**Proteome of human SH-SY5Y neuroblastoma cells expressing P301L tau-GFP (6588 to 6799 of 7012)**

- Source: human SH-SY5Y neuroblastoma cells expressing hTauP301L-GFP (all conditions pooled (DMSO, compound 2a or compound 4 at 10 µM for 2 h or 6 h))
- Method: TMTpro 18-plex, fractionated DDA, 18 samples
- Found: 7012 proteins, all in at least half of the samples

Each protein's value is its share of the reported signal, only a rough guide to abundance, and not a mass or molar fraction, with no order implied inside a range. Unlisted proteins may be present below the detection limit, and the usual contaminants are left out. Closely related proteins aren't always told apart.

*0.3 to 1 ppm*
symbol	protein name
AADAT	Kynurenine/alpha-aminoadipate aminotransferase, mitochondrial
ACVR1B	Activin receptor type-1B
ACVR2A	Activin receptor type-2A
ADAM9	Disintegrin and metalloproteinase domain-containing protein 9
AHCYL2	Adenosylhomocysteinase 3
AJUBA	LIM domain-containing protein ajuba
AKAP10	A-kinase anchor protein 10, mitochondrial
AKNA	Microtubule organization protein AKNA
ANKRD13D	Ankyrin repeat domain-containing protein 13D
ANTXR2	Anthrax toxin receptor 2
APBA3	Amyloid-beta A4 precursor protein-binding family A member 3
APEX2	DNA-(apurinic or apyrimidinic site) endonuclease 2
ARHGEF17	Rho guanine nucleotide exchange factor 17
ARHGEF26	Rho guanine nucleotide exchange factor 26
ARMC5	Armadillo repeat-containing protein 5
ATP2B3	Plasma membrane calcium-transporting ATPase 3
ATP8B2	Phospholipid-transporting ATPase ID
ATXN7	Ataxin-7
ATXN7L2	Ataxin-7-like protein 2
B3GLCT	Beta-1,3-glucosyltransferase
BACE1	Beta-secretase 1
BACH1	Transcription regulator protein BACH1
BCL2L13	Bcl-2-like protein 13
BEND4	BEN domain-containing protein 4
BET1L	BET1-like protein
BLOC1S6	Biogenesis of lysosome-related organelles complex 1 subunit 6
BMPR2	Bone morphogenetic protein receptor type-2
BTN2A2/BTN2A1	Butyrophilin subfamily 2 member A2
C2CD4C	C2 calcium-dependent domain-containing protein 4C
C2orf69	Mitochondrial protein C2orf69
C3orf38	Uncharacterized protein C3orf38
CAMKK1	Calcium/calmodulin-dependent protein kinase kinase 1
CARD8	Caspase recruitment domain-containing protein 8
CARD9	Caspase recruitment domain-containing protein 9
CCDC177	Coiled-coil domain-containing protein 177
CCDC82	Coiled-coil domain-containing protein 82
CCDC88C	Protein Daple
CDC6	Cell division control protein 6 homolog
CDCA7	Cell division cycle-associated protein 7
CDT1	DNA replication factor Cdt1
CELSR3	Cadherin EGF LAG seven-pass G-type receptor 3
CEP112	Centrosomal protein of 112 kDa
CEP83	Centrosomal protein of 83 kDa
CIC	Protein capicua homolog
CLSTN1	Calsyntenin-1
CNNM2	Metal transporter CNNM2
CUX2	Homeobox protein cut-like 2
CYP20A1	Cytochrome P450 20A1
DCAF8	DDB1- and CUL4-associated factor 8
DESI2	Deubiquitinase DESI2
DHRS1	Dehydrogenase/reductase SDR family member 1
DMXL1	DmX-like protein 1
DOCK6	Dedicator of cytokinesis protein 6
DONSON	Protein downstream neighbor of Son
DTWD2	tRNA-uridine aminocarboxypropyltransferase 2
DTX1	E3 ubiquitin-protein ligase DTX1
E2F4	Transcription factor E2F4
E2F6	Transcription factor E2F6
EAPP	E2F-associated phosphoprotein
EPHX1	Epoxide hydrolase 1
ERICH3	Glutamate-rich protein 3
ETV3	ETS translocation variant 3
EVI5L	EVI5-like protein
EXT2	Exostosin-2
EYA1	Protein phosphatase EYA1
FAM114A1	Protein NOXP20
FAM167A	Protein FAM167A
FAM234B	Protein FAM234B
FAM8A1	Protein FAM8A1
FOXM1	Forkhead box protein M1
FOXR2	Forkhead box protein R2
FRMD4A	FERM domain-containing protein 4A
FZR1	Fizzy-related protein homolog
GAREM1	GRB2-associated and regulator of MAPK protein 1
GGCX	Vitamin K-dependent gamma-carboxylase
GGNBP2	Gametogenetin-binding protein 2
HACE1	E3 ubiquitin-protein ligase HACE1
HASPIN	Serine/threonine-protein kinase haspin
HDAC5	Histone deacetylase 5
HOXC4	Homeobox protein Hox-C4
ICE1	Little elongation complex subunit 1
ICMT	Protein-S-isoprenylcysteine O-methyltransferase
IFT46	Intraflagellar transport protein 46 homolog
IGSF9B	Protein turtle homolog B
IMPACT	Protein IMPACT
INO80D	INO80 complex subunit D
IRF3	Interferon regulatory factor 3
JAKMIP1	Janus kinase and microtubule-interacting protein 1
KCTD21	BTB/POZ domain-containing protein KCTD21
KDM4B	Lysine-specific demethylase 4B
KDM5B	Lysine-specific demethylase 5B
KIAA0586	Protein TALPID3
KIAA0753	Protein moonraker
KIAA0930	Uncharacterized protein KIAA0930
KIAA1958	Uncharacterized protein KIAA1958
KLHL36	Kelch-like protein 36
KMT5A	N-lysine methyltransferase KMT5A
KMT5B	Histone-lysine N-methyltransferase KMT5B
KMT5C	Histone-lysine N-methyltransferase KMT5C
KSR1	Kinase suppressor of Ras 1
L1RE1	LINE-1 retrotransposable element ORF1 protein
LCORL	Ligand-dependent nuclear receptor corepressor-like protein
LIMK1	LIM domain kinase 1
LRP6	Low-density lipoprotein receptor-related protein 6
LRRN3	Leucine-rich repeat neuronal protein 3
LSM11	U7 snRNA-associated Sm-like protein LSm11
MAPK12	Mitogen-activated protein kinase 12
MARCHF11	E3 ubiquitin-protein ligase MARCHF11
MDM1	Nuclear protein MDM1
MED19	Mediator of RNA polymerase II transcription subunit 19
MFSD6	Major facilitator superfamily domain-containing protein 6
MID1	E3 ubiquitin-protein ligase Midline-1
MIGA2	Mitoguardin 2
MINDY4	Probable ubiquitin carboxyl-terminal hydrolase MINDY-4
MINK1	Misshapen-like kinase 1
MLH3	DNA mismatch repair protein Mlh3
MMP24OS	Protein MMP24OS
MREG	Melanoregulin
MTMR12	Myotubularin-related protein 12
MYBL2	Myb-related protein B
N4BP2L2	NEDD4-binding protein 2-like 2
NCOA4	Nuclear receptor coactivator 4
NDEL1	Nuclear distribution protein nudE-like 1
NEIL2	Endonuclease 8-like 2
NME1	Nucleoside diphosphate kinase A
NRP1	Neuropilin-1
OTUD4	OTU domain-containing protein 4
P4HA2	Prolyl 4-hydroxylase subunit alpha-2
PABIR2	PABIR family member 2
PAG1	Phosphoprotein associated with glycosphingolipid-enriched microdomains 1
PALB2	Partner and localizer of BRCA2
PALD1	Paladin
PANK3	Pantothenate kinase 3
PCGF5	Polycomb group RING finger protein 5
PCLO	Protein piccolo
PDZD4	PDZ domain-containing protein 4
PEX5L	PEX5-related protein
PHLDB2	Pleckstrin homology-like domain family B member 2
PKMYT1	Membrane-associated tyrosine- and threonine-specific cdc2-inhibitory kinase
PLEKHG4B	Pleckstrin homology domain-containing family G member 4B
PLXNA4	Plexin-A4
PPFIBP2	Liprin-beta-2
PPP2R3B	Serine/threonine-protein phosphatase 2A regulatory subunit B'' subunit beta
PRR5	Proline-rich protein 5
PTPDC1	Protein tyrosine phosphatase domain-containing protein 1
RAB8B	Ras-related protein Rab-8B
RAD54B	DNA repair and recombination protein RAD54B
RADIL	Ras-associating and dilute domain-containing protein
RAP1GAP	Rap1 GTPase-activating protein 1
RASA2	Ras GTPase-activating protein 2
RASA3	Ras GTPase-activating protein 3
RASSF1	Ras association domain-containing protein 1
RAVER2	Ribonucleoprotein PTB-binding 2
RBFA	Putative ribosome-binding factor A, mitochondrial
REXO5	RNA exonuclease 5
RND3	Rho-related GTP-binding protein RhoE
RNF10	E3 ubiquitin-protein ligase RNF10
RTKN	Rhotekin
S100A11	Protein S100-A11
SECISBP2L	Selenocysteine insertion sequence-binding protein 2-like
SH2D3C	SH2 domain-containing protein 3C
SHKBP1	SH3KBP1-binding protein 1
SHROOM3	Protein Shroom3
SLC26A11	Sodium-independent sulfate anion transporter
SLC27A2	Long-chain fatty acid transport protein 2
SLC35E1	Solute carrier family 35 member E1
SLC38A7	Sodium-coupled neutral amino acid transporter 7
SLC4A8	Electroneutral sodium bicarbonate exchanger 1
SLITRK6	SLIT and NTRK-like protein 6
SNAPC2	snRNA-activating protein complex subunit 2
SNRNP48	U11/U12 small nuclear ribonucleoprotein 48 kDa protein
SNX29	Sorting nexin-29
SNX30	Sorting nexin-30
SOX12	Transcription factor SOX-12
SPRY2	Protein sprouty homolog 2
STK11	Serine/threonine-protein kinase STK11
STK3	Serine/threonine-protein kinase 3
SUFU	Suppressor of fused homolog
SUV39H1	Histone-lysine N-methyltransferase SUV39H1
SUV39H2	Histone-lysine N-methyltransferase SUV39H2
TAF13	Transcription initiation factor TFIID subunit 13
TARBP1	tRNA (guanosine(18)-2'-O)-methyltransferase TARBP1
TCF7	Transcription factor 7
TET1	Methylcytosine dioxygenase TET1
TINF2	TERF1-interacting nuclear factor 2
TMEM98	Transmembrane protein 98
TSTD2	Thiosulfate sulfurtransferase/rhodanese-like domain-containing protein 2
TTBK2	Tau-tubulin kinase 2
TTC38	Tetratricopeptide repeat protein 38
TUSC2	Tumor suppressor candidate 2
TWIST1	Twist-related protein 1
TXNDC15	Thioredoxin domain-containing protein 15
TXNL4A	Thioredoxin-like protein 4A
UNC5A	Netrin receptor UNC5A
UVRAG	UV radiation resistance-associated gene protein
VHL	von Hippel-Lindau disease tumor suppressor
WWC2	Protein WWC2
YAF2	YY1-associated factor 2
YES1	Tyrosine-protein kinase Yes
ZBED6	Zinc finger BED domain-containing protein 6
ZBTB3	Zinc finger and BTB domain-containing protein 3
ZBTB5	Zinc finger and BTB domain-containing protein 5
ZBTB7A	Zinc finger and BTB domain-containing protein 7A
ZCCHC7	Zinc finger CCHC domain-containing protein 7
ZDHHC5	Palmitoyltransferase ZDHHC5
ZFP36L2	mRNA decay activator protein ZFP36L2
ZMAT4	Zinc finger matrin-type protein 4
ZNF773	Zinc finger protein 773
ZNF827	Zinc finger protein 827
ZNF888	Zinc finger protein 888
ZRANB3	DNA annealing helicase and endonuclease ZRANB3
ZSCAN29	Zinc finger and SCAN domain-containing protein 29